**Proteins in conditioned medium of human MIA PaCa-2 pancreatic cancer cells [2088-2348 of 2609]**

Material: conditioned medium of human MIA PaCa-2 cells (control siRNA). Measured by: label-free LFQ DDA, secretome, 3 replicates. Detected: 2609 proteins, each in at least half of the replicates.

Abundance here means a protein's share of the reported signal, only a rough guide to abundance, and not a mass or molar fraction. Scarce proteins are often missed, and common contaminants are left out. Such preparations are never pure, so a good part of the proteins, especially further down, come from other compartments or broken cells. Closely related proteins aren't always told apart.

| rank | gene name | protein name | share (ppm) | found in |
| --- | --- | --- | --- | --- |
| 2088 | KLC2 | Kinesin light chain 2 | 11 | 3/3 |
| 2089 | MGMT | Methylated-DNA--protein-cysteine methyltransferase | 11 | 3/3 |
| 2090 | SEPTIN6 | Septin-6 | 11 | 3/3 |
| 2091 | PPA2 | Inorganic pyrophosphatase 2, mitochondrial | 11 | 3/3 |
| 2092 | OGT | UDP-N-acetylglucosamine--peptide N-acetylglucosaminyltransferase 110 kDa subunit | 11 | 3/3 |
| 2093 | PM20D2 | Xaa-Arg dipeptidase | 11 | 3/3 |
| 2094 | MMS19 | MMS19 nucleotide excision repair protein homolog | 11 | 3/3 |
| 2095 | DNAJC3 | DnaJ homolog subfamily C member 3 | 11 | 3/3 |
| 2096 | AP3M1 | AP-3 complex subunit mu-1 | 11 | 3/3 |
| 2097 | RPAP3 | RNA polymerase II-associated protein 3 | 11 | 3/3 |
| 2098 | FAM20B | Glycosaminoglycan xylosylkinase | 11 | 3/3 |
| 2099 | CNOT1 | CCR4-NOT transcription complex subunit 1 | 11 | 3/3 |
| 2100 | GALNT4 | Polypeptide N-acetylgalactosaminyltransferase 4 | 11 | 3/3 |
| 2101 | SCP2 | Sterol carrier protein 2 | 11 | 3/3 |
| 2102 | IFNAR2 | Interferon alpha/beta receptor 2 | 11 | 3/3 |
| 2103 | SYAP1 | Synapse-associated protein 1 | 11 | 3/3 |
| 2104 | FIP1L1 | Pre-mRNA 3'-end-processing factor FIP1 | 11 | 3/3 |
| 2105 | COPS7A | COP9 signalosome complex subunit 7a | 11 | 3/3 |
| 2106 | EIF2AK2 | Interferon-induced, double-stranded RNA-activated protein kinase | 11 | 3/3 |
| 2107 | TOX4 | TOX high mobility group box family member 4 | 11 | 3/3 |
| 2108 | ST6GAL1 | Beta-galactoside alpha-2,6-sialyltransferase 1 | 11 | 3/3 |
| 2109 | LRRC40 | Leucine-rich repeat-containing protein 40 | 11 | 3/3 |
| 2110 | CHMP3 | Charged multivesicular body protein 3 | 11 | 3/3 |
| 2111 | GINS2 | DNA replication complex GINS protein PSF2 | 11 | 3/3 |
| 2112 | GEMIN6 | Gem-associated protein 6 | 11 | 3/3 |
| 2113 | PPP1R2/PPP1R2B | Protein phosphatase inhibitor 2 | 11 | 3/3 |
| 2114 | BROX | BRO1 domain-containing protein BROX | 11 | 2/3 |
| 2115 | ARMC10 | Armadillo repeat-containing protein 10 | 11 | 3/3 |
| 2116 | SLC29A1 | Equilibrative nucleoside transporter 1 | 11 | 3/3 |
| 2117 | NUP62 | Nuclear pore glycoprotein p62 | 11 | 3/3 |
| 2118 | BABAM2 | BRISC and BRCA1-A complex member 2 | 11 | 3/3 |
| 2119 | USP10 | Ubiquitin carboxyl-terminal hydrolase 10 | 11 | 3/3 |
| 2120 | BMS1 | Ribosome biogenesis protein BMS1 homolog | 11 | 3/3 |
| 2121 | FLYWCH2 | FLYWCH family member 2 | 11 | 3/3 |
| 2122 | RRAS2 | Ras-related protein R-Ras2 | 10 | 3/3 |
| 2123 | FBL | rRNA 2'-O-methyltransferase fibrillarin | 10 | 3/3 |
| 2124 | CHEK2 | Serine/threonine-protein kinase Chk2 | 10 | 3/3 |
| 2125 | CDK2 | Cyclin-dependent kinase 2 | 10 | 3/3 |
| 2126 | PDLIM1 | PDZ and LIM domain protein 1 | 10 | 3/3 |
| 2127 | ATG3 | Ubiquitin-like-conjugating enzyme ATG3 | 10 | 3/3 |
| 2128 | RBM27 | RNA-binding protein 27 | 10 | 3/3 |
| 2129 | RNF25 | E3 ubiquitin-protein ligase RNF25 | 10 | 3/3 |
| 2130 | PPP1CB | Serine/threonine-protein phosphatase PP1-beta catalytic subunit | 10 | 2/3 |
| 2131 | NUDT3 | Diphosphoinositol polyphosphate phosphohydrolase 1 | 10 | 3/3 |
| 2132 | RAMAC/RAMACL | RNA guanine-N7 methyltransferase activating subunit | 10 | 3/3 |
| 2133 | RAB10 | Ras-related protein Rab-10 | 10 | 3/3 |
| 2134 | MB21D2 | Nucleotidyltransferase MB21D2 | 10 | 3/3 |
| 2135 | TIA1 | TIA1 cytotoxic granule associated RNA binding protein | 10 | 3/3 |
| 2136 | DCBLD2 | Discoidin, CUB and LCCL domain-containing protein 2 | 10 | 3/3 |
| 2137 | NDST1 | Bifunctional heparan sulfate N-deacetylase/N-sulfotransferase 1 | 10 | 3/3 |
| 2138 | NELFB | Negative elongation factor B | 10 | 3/3 |
| 2139 | ADGRL3 | Latrophilin-3 | 10 | 3/3 |
| 2140 | OCLN | Occludin | 9.9 | 3/3 |
| 2141 | MLLT1 | Protein ENL | 9.9 | 3/3 |
| 2142 | C2orf69 | Mitochondrial protein C2orf69 | 9.9 | 3/3 |
| 2143 | VPS26B | Vacuolar protein sorting-associated protein 26B | 9.9 | 3/3 |
| 2144 | DCTN4 | Dynactin subunit 4 | 9.8 | 3/3 |
| 2145 | ECHDC1 | Ethylmalonyl-CoA decarboxylase | 9.8 | 3/3 |
| 2146 | ARHGEF2 | Rho guanine nucleotide exchange factor 2 | 9.8 | 3/3 |
| 2147 | SMAP1 | Stromal membrane-associated protein 1 | 9.8 | 3/3 |
| 2148 | HEATR3 | HEAT repeat-containing protein 3 | 9.7 | 3/3 |
| 2149 | MNAT1 | CDK-activating kinase assembly factor MAT1 | 9.7 | 3/3 |
| 2150 | RNF114 | E3 ubiquitin-protein ligase RNF114 | 9.7 | 3/3 |
| 2151 | DCXR | L-xylulose reductase | 9.7 | 3/3 |
| 2152 | POLR1C | DNA-directed RNA polymerases I and III subunit RPAC1 | 9.7 | 3/3 |
| 2153 | MPRIP | Myosin phosphatase Rho-interacting protein | 9.6 | 2/3 |
| 2154 | RAVER1 | Ribonucleoprotein PTB-binding 1 | 9.6 | 3/3 |
| 2155 | HERC1 | Probable E3 ubiquitin-protein ligase HERC1 | 9.6 | 3/3 |
| 2156 | NFYC | Nuclear transcription factor Y subunit gamma | 9.5 | 3/3 |
| 2157 | SCLY | Selenocysteine lyase | 9.5 | 3/3 |
| 2158 | RAP1A | Ras-related protein Rap-1A | 9.5 | 3/3 |
| 2159 | IGF2BP3 | Insulin-like growth factor 2 mRNA-binding protein 3 | 9.5 | 3/3 |
| 2160 | DNAAF10 | Dynein axonemal assembly factor 10 | 9.4 | 2/3 |
| 2161 | APPL1 | DCC-interacting protein 13-alpha | 9.4 | 3/3 |
| 2162 | FMR1 | Fragile X messenger ribonucleoprotein 1 | 9.4 | 3/3 |
| 2163 | FMNL2 | Formin-like protein 2 | 9.4 | 3/3 |
| 2164 | SPAG7 | Sperm-associated antigen 7 | 9.4 | 3/3 |
| 2165 | ADAM22 | Disintegrin and metalloproteinase domain-containing protein 22 | 9.4 | 3/3 |
| 2166 | CTR9 | RNA polymerase-associated protein CTR9 homolog | 9.4 | 3/3 |
| 2167 | VAMP3 | Vesicle-associated membrane protein 3 | 9.4 | 3/3 |
| 2168 | TIMM50 | Mitochondrial import inner membrane translocase subunit TIM50 | 9.3 | 3/3 |
| 2169 | MATN3 | Matrilin-3 | 9.3 | 3/3 |
| 2170 | GOLM2 | Protein GOLM2 | 9.3 | 3/3 |
| 2171 | POMGNT1 | Protein O-linked-mannose beta-1,2-N-acetylglucosaminyltransferase 1 | 9.3 | 3/3 |
| 2172 | PRPF3 | U4/U6 small nuclear ribonucleoprotein Prp3 | 9.3 | 3/3 |
| 2173 | PSMG3 | Proteasome assembly chaperone 3 | 9.3 | 3/3 |
| 2174 | CLASP1 | CLIP-associating protein 1 | 9.3 | 3/3 |
| 2175 | MORC3 | MORC family CW-type zinc finger protein 3 | 9.2 | 3/3 |
| 2176 | CBL | E3 ubiquitin-protein ligase CBL | 9.2 | 3/3 |
| 2177 | BACC1 | BPTF-associated chromatin complex component 1 | 9.2 | 3/3 |
| 2178 | WRAP53 | Telomerase Cajal body protein 1 | 9.2 | 3/3 |
| 2179 | NHP2 | H/ACA ribonucleoprotein complex subunit 2 | 9.2 | 2/3 |
| 2180 | OGFR | Opioid growth factor receptor | 9.2 | 3/3 |
| 2181 | PREPL | Prolyl endopeptidase-like | 9.1 | 3/3 |
| 2182 | NUP43 | Nucleoporin Nup43 | 9.1 | 3/3 |
| 2183 | CRIP2 | Cysteine-rich protein 2 | 9.1 | 3/3 |
| 2184 | LRRFIP2 | Leucine-rich repeat flightless-interacting protein 2 | 9.1 | 3/3 |
| 2185 | VPS37C | Vacuolar protein sorting-associated protein 37C | 9.1 | 3/3 |
| 2186 | COPG2 | Coatomer subunit gamma-2 | 9.1 | 3/3 |
| 2187 | SLC2A1 | Solute carrier family 2, facilitated glucose transporter member 1 | 9.1 | 3/3 |
| 2188 | FTO | Alpha-ketoglutarate-dependent dioxygenase FTO | 9.1 | 3/3 |
| 2189 | AS3MT | Arsenite methyltransferase | 9 | 3/3 |
| 2190 | WDR44 | WD repeat-containing protein 44 | 9 | 3/3 |
| 2191 | TBCE | Tubulin-specific chaperone E | 9 | 3/3 |
| 2192 | LTBP4 | Latent-transforming growth factor beta-binding protein 4 | 9 | 3/3 |
| 2193 | POLR2G | DNA-directed RNA polymerase II subunit RPB7 | 9 | 3/3 |
| 2194 | NOTCH3 | Neurogenic locus notch homolog protein 3 | 9 | 3/3 |
| 2195 | NR2C2AP | Nuclear receptor 2C2-associated protein | 9 | 3/3 |
| 2196 | RNF149 | E3 ubiquitin-protein ligase RNF149 | 9 | 3/3 |
| 2197 | KAZALD1 | Kazal-type serine protease inhibitor domain-containing protein 1 | 8.9 | 3/3 |
| 2198 | BOP1 | Ribosome biogenesis protein BOP1 | 8.9 | 2/3 |
| 2199 | SUCLG2 | Succinate--CoA ligase [GDP-forming] subunit beta, mitochondrial | 8.9 | 3/3 |
| 2200 | SRXN1 | Sulfiredoxin-1 | 8.9 | 3/3 |
| 2201 | THOC6 | THO complex subunit 6 | 8.9 | 3/3 |
| 2202 | TOR1AIP2 | Torsin-1A-interacting protein 2 | 8.8 | 2/3 |
| 2203 | TAB1 | TGF-beta-activated kinase 1 and MAP3K7-binding protein 1 | 8.8 | 3/3 |
| 2204 | PHAX | Phosphorylated adapter RNA export protein | 8.8 | 3/3 |
| 2205 | STX4 | Syntaxin-4 | 8.8 | 2/3 |
| 2206 | RIDA | 2-iminobutanoate/2-iminopropanoate deaminase | 8.7 | 2/3 |
| 2207 | RPUSD2 | Pseudouridylate synthase RPUSD2 | 8.7 | 3/3 |
| 2208 | FAM234A | Protein FAM234A | 8.7 | 3/3 |
| 2209 | TRNT1 | CCA tRNA nucleotidyltransferase 1, mitochondrial | 8.7 | 3/3 |
| 2210 | DNAJB4 | DnaJ homolog subfamily B member 4 | 8.7 | 3/3 |
| 2211 | CDKN2AIPNL | CDKN2AIP N-terminal-like protein | 8.6 | 3/3 |
| 2212 | BCHE | Cholinesterase | 8.6 | 3/3 |
| 2213 | HADH | Hydroxyacyl-coenzyme A dehydrogenase, mitochondrial | 8.6 | 3/3 |
| 2214 | ULBP3 | UL16-binding protein 3 | 8.6 | 3/3 |
| 2215 | WDR4 | tRNA (guanine-N(7)-)-methyltransferase non-catalytic subunit WDR4 | 8.5 | 3/3 |
| 2216 | PDE12 | 2',5'-phosphodiesterase 12 | 8.5 | 3/3 |
| 2217 | MRI1 | Methylthioribose-1-phosphate isomerase | 8.5 | 3/3 |
| 2218 | FERMT2 | Fermitin family homolog 2 | 8.5 | 3/3 |
| 2219 | PCYT2 | Ethanolamine-phosphate cytidylyltransferase | 8.5 | 3/3 |
| 2220 | RAPH1 | Ras-associated and pleckstrin homology domains-containing protein 1 | 8.4 | 3/3 |
| 2221 | SCRIB | Protein scribble homolog | 8.4 | 3/3 |
| 2222 | CHAC2 | Glutathione-specific gamma-glutamylcyclotransferase 2 | 8.4 | 3/3 |
| 2223 | NCAPG | Condensin complex subunit 3 | 8.4 | 3/3 |
| 2224 | CD99L2 | CD99 antigen-like protein 2 | 8.4 | 3/3 |
| 2225 | SLC16A3 | Monocarboxylate transporter 4 | 8.3 | 3/3 |
| 2226 | YES1 | Tyrosine-protein kinase Yes | 8.3 | 3/3 |
| 2227 | LARP7 | La-related protein 7 | 8.3 | 3/3 |
| 2228 | AP1S1 | AP-1 complex subunit sigma-1A | 8.3 | 3/3 |
| 2229 | NUP54 | Nucleoporin p54 | 8.3 | 3/3 |
| 2230 | NDRG3 | Protein NDRG3 | 8.3 | 3/3 |
| 2231 | FTSJ3 | pre-rRNA 2'-O-ribose RNA methyltransferase FTSJ3 | 8.3 | 3/3 |
| 2232 | RTCA | RNA 3'-terminal phosphate cyclase | 8.2 | 3/3 |
| 2233 | NIT1 | Deaminated glutathione amidase | 8.2 | 3/3 |
| 2234 | C6orf120 | UPF0669 protein C6orf120 | 8.2 | 3/3 |
| 2235 | GMDS | GDP-mannose 4,6 dehydratase | 8.2 | 3/3 |
| 2236 | PPM1B | Protein phosphatase 1B | 8.2 | 3/3 |
| 2237 | STRN | Striatin | 8.2 | 3/3 |
| 2238 | RPS10/RPS10P5 | Small ribosomal subunit protein eS10 | 8.1 | 3/3 |
| 2239 | MEAK7 | MTOR-associated protein MEAK7 | 8.1 | 3/3 |
| 2240 | SRC | Proto-oncogene tyrosine-protein kinase Src | 8.1 | 3/3 |
| 2241 | POLA2 | DNA polymerase alpha subunit B | 8.1 | 3/3 |
| 2242 | MYO1C | Unconventional myosin-Ic | 8.1 | 3/3 |
| 2243 | PCID2 | PCI domain-containing protein 2 | 8.1 | 3/3 |
| 2244 | SETD7 | Histone-lysine N-methyltransferase SETD7 | 8 | 3/3 |
| 2245 | WASF2 | Actin-binding protein WASF2 | 8 | 3/3 |
| 2246 | PHACTR4 | Phosphatase and actin regulator 4 | 8 | 3/3 |
| 2247 | ANXA7 | Annexin A7 | 8 | 3/3 |
| 2248 | DDX18 | ATP-dependent RNA helicase DDX18 | 8 | 3/3 |
| 2249 | DHX29 | ATP-dependent RNA helicase DHX29 | 8 | 3/3 |
| 2250 | EXOSC1 | Exosome complex component CSL4 | 8 | 3/3 |
| 2251 | RBM15 | RNA-binding protein 15 | 8 | 3/3 |
| 2252 | ERAP1 | Endoplasmic reticulum aminopeptidase 1 | 7.9 | 3/3 |
| 2253 | ANXA4 | Annexin A4 | 7.9 | 3/3 |
| 2254 | TIMM8B | Mitochondrial import inner membrane translocase subunit Tim8 B | 7.9 | 3/3 |
| 2255 | CCDC124 | Coiled-coil domain-containing protein 124 | 7.9 | 3/3 |
| 2256 | RUFY1 | RUN and FYVE domain-containing protein 1 | 7.8 | 2/3 |
| 2257 | PAPSS1 | Bifunctional 3'-phosphoadenosine 5'-phosphosulfate synthase 1 | 7.8 | 3/3 |
| 2258 | EXOSC10 | Exosome complex component 10 | 7.8 | 3/3 |
| 2259 | NENF | Neudesin | 7.8 | 3/3 |
| 2260 | PRPF38B | Pre-mRNA-splicing factor 38B | 7.8 | 3/3 |
| 2261 | ST3GAL2 | CMP-N-acetylneuraminate-beta-galactosamide-alpha-2,3-sialyltransferase 2 | 7.8 | 3/3 |
| 2262 | MLEC | Malectin | 7.7 | 3/3 |
| 2263 | ABHD10 | Palmitoyl-protein thioesterase ABHD10, mitochondrial | 7.7 | 3/3 |
| 2264 | CNPY3 | Protein canopy homolog 3 | 7.7 | 3/3 |
| 2265 | CPNE3 | Copine-3 | 7.7 | 3/3 |
| 2266 | BUD31 | Protein BUD31 homolog | 7.7 | 3/3 |
| 2267 | FOXK1 | Forkhead box protein K1 | 7.7 | 2/3 |
| 2268 | SCRN1 | Secernin-1 | 7.7 | 3/3 |
| 2269 | POLA1 | DNA polymerase alpha catalytic subunit | 7.7 | 3/3 |
| 2270 | FAM98A | Protein FAM98A | 7.7 | 3/3 |
| 2271 | GCLC | Glutamate--cysteine ligase catalytic subunit | 7.7 | 3/3 |
| 2272 | ARHGEF7 | Rho guanine nucleotide exchange factor 7 | 7.6 | 3/3 |
| 2273 | STRN3 | Striatin-3 | 7.6 | 2/3 |
| 2274 | ETFA | Electron transfer flavoprotein subunit alpha, mitochondrial | 7.6 | 3/3 |
| 2275 | SHCBP1 | SHC SH2 domain-binding protein 1 | 7.6 | 3/3 |
| 2276 | ADAMTS7 | A disintegrin and metalloproteinase with thrombospondin motifs 7 | 7.6 | 3/3 |
| 2277 | NISCH | Nischarin | 7.5 | 3/3 |
| 2278 | PTPN1 | Tyrosine-protein phosphatase non-receptor type 1 | 7.5 | 3/3 |
| 2279 | FURIN | Furin | 7.4 | 3/3 |
| 2280 | USP24 | Ubiquitin carboxyl-terminal hydrolase 24 | 7.4 | 3/3 |
| 2281 | SNW1 | SNW domain-containing protein 1 | 7.4 | 2/3 |
| 2282 | CUTC | Copper homeostasis protein cutC homolog | 7.4 | 3/3 |
| 2283 | PTPN23 | Tyrosine-protein phosphatase non-receptor type 23 | 7.3 | 3/3 |
| 2284 | CAMK2G/CAMK2B | Calcium/calmodulin-dependent protein kinase type II subunit gamma | 7.3 | 3/3 |
| 2285 | SP100 | Nuclear autoantigen Sp-100 | 7.3 | 3/3 |
| 2286 | ITGA5 | Integrin alpha-5 | 7.3 | 3/3 |
| 2287 | MECP2 | Methyl-CpG-binding protein 2 | 7.3 | 3/3 |
| 2288 | ZC3HAV1 | Zinc finger CCCH-type antiviral protein 1 | 7.3 | 3/3 |
| 2289 | MSH6 | DNA mismatch repair protein Msh6 | 7.3 | 3/3 |
| 2290 | EMD | Emerin | 7.3 | 3/3 |
| 2291 | TACC1 | Transforming acidic coiled-coil-containing protein 1 | 7.3 | 2/3 |
| 2292 | COMMD9 | COMM domain-containing protein 9 | 7.2 | 3/3 |
| 2293 | LIG1 | DNA ligase 1 | 7.2 | 3/3 |
| 2294 | VASN | Vasorin | 7.2 | 3/3 |
| 2295 | THSD1 | Thrombospondin type-1 domain-containing protein 1 | 7.2 | 2/3 |
| 2296 | NUDT19 | Acyl-coenzyme A diphosphatase NUDT19 | 7.1 | 3/3 |
| 2297 | AAR2 | Protein AAR2 homolog | 7.1 | 3/3 |
| 2298 | SLC4A2 | Anion exchange protein 2 | 7.1 | 3/3 |
| 2299 | MOB4 | MOB-like protein phocein | 7.1 | 3/3 |
| 2300 | GLRX5 | Glutaredoxin-related protein 5, mitochondrial | 7.1 | 3/3 |
| 2301 | CETN2/CETN1 | Centrin-2 | 7.1 | 2/3 |
| 2302 | TRIP11 | Thyroid receptor-interacting protein 11 | 7.1 | 3/3 |
| 2303 | SAP30BP | SAP30-binding protein | 7 | 3/3 |
| 2304 | PTK2 | Focal adhesion kinase 1 | 7 | 3/3 |
| 2305 | TP53BP1 | TP53-binding protein 1 | 7 | 3/3 |
| 2306 | CERT1 | Ceramide transfer protein | 7 | 3/3 |
| 2307 | CDC5L | Cell division cycle 5-like protein | 7 | 3/3 |
| 2308 | MRGBP | MRG/MORF4L-binding protein | 7 | 3/3 |
| 2309 | RANGRF | Ran guanine nucleotide release factor | 7 | 3/3 |
| 2310 | SYT1 | Synaptotagmin-1 | 6.9 | 3/3 |
| 2311 | SMARCA4 | SWI/SNF-related matrix-associated actin-dependent regulator of chromatin subfamily A member 4 | 6.9 | 3/3 |
| 2312 | HNRNPLL | Heterogeneous nuclear ribonucleoprotein L-like | 6.8 | 3/3 |
| 2313 | FAM114A1 | Protein NOXP20 | 6.8 | 3/3 |
| 2314 | IAH1 | Isoamyl acetate-hydrolyzing esterase 1 homolog | 6.8 | 2/3 |
| 2315 | NAGPA | N-acetylglucosamine-1-phosphodiester alpha-N-acetylglucosaminidase | 6.8 | 2/3 |
| 2316 | LGALS8 | Galectin-8 | 6.8 | 3/3 |
| 2317 | UTP25 | U3 small nucleolar RNA-associated protein 25 homolog | 6.8 | 3/3 |
| 2318 | ATF6B | Cyclic AMP-dependent transcription factor ATF-6 beta | 6.8 | 2/3 |
| 2319 | RNF7 | RING-box protein 2 | 6.8 | 3/3 |
| 2320 | ZC3HC1 | Zinc finger C3HC-type protein 1 | 6.8 | 3/3 |
| 2321 | SRGAP1 | SLIT-ROBO Rho GTPase-activating protein 1 | 6.7 | 2/3 |
| 2322 | ANKRD17 | Ankyrin repeat domain-containing protein 17 | 6.7 | 3/3 |
| 2323 | IDH2 | Isocitrate dehydrogenase [NADP], mitochondrial | 6.7 | 3/3 |
| 2324 | SNRPC | U1 small nuclear ribonucleoprotein C | 6.7 | 2/3 |
| 2325 | NLGN2 | Neuroligin-2 | 6.7 | 2/3 |
| 2326 | DHX36 | ATP-dependent DNA/RNA helicase DHX36 | 6.7 | 3/3 |
| 2327 | RBM17 | Splicing factor 45 | 6.7 | 3/3 |
| 2328 | SMNDC1 | Survival of motor neuron-related-splicing factor 30 | 6.7 | 3/3 |
| 2329 | RELT | Tumor necrosis factor receptor superfamily member 19L | 6.7 | 3/3 |
| 2330 | NAA20 | N-alpha-acetyltransferase 20 | 6.6 | 3/3 |
| 2331 | PRIM2 | DNA primase large subunit | 6.6 | 3/3 |
| 2332 | FAF2 | FAS-associated factor 2 | 6.6 | 3/3 |
| 2333 | UBTF | Nucleolar transcription factor 1 | 6.6 | 3/3 |
| 2334 | TATDN1 | Deoxyribonuclease TATDN1 | 6.6 | 3/3 |
| 2335 | TBC1D13 | TBC1 domain family member 13 | 6.6 | 3/3 |
| 2336 | ZC3H4 | Zinc finger CCCH domain-containing protein 4 | 6.6 | 3/3 |
| 2337 | GRSF1 | G-rich sequence factor 1 | 6.5 | 2/3 |
| 2338 | CTPS2 | CTP synthase 2 | 6.5 | 3/3 |
| 2339 | CNOT7 | CCR4-NOT transcription complex subunit 7 | 6.5 | 3/3 |
| 2340 | TAGLN | Transgelin | 6.4 | 2/3 |
| 2341 | QKI | KH domain-containing RNA-binding protein QKI | 6.4 | 3/3 |
| 2342 | DTYMK | Thymidylate kinase | 6.4 | 3/3 |
| 2343 | TUBB1 | Tubulin beta-1 chain | 6.4 | 2/3 |
| 2344 | SMN1 | Survival motor neuron protein | 6.4 | 3/3 |
| 2345 | GAMT | Guanidinoacetate N-methyltransferase | 6.3 | 3/3 |
| 2346 | UTP15 | U3 small nucleolar RNA-associated protein 15 homolog | 6.3 | 3/3 |
| 2347 | TOR4A | Torsin-4A | 6.3 | 3/3 |
| 2348 | POLR2B | DNA-directed RNA polymerase II subunit RPB2 | 6.3 | 3/3 |